Title: Bifunctional purine biosynthetic protein ADE5,7 (ADE57), Cryptococcus neoformans [J9VYP5]

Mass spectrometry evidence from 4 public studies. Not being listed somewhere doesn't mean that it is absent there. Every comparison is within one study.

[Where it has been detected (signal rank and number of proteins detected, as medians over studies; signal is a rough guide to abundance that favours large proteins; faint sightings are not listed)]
cultured cells	#260 of 2700 (3 studies, 240 to 600)

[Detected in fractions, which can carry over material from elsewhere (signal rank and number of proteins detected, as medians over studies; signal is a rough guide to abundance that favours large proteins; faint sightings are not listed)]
cultured cells, cytoplasm	#180 of 820 (1 study)

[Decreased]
Cryptococcus neoformans KN99 cells; DMEM at 37°C and 5% CO2 vs YPD at 30°C, wild type: 2.1x (n=4)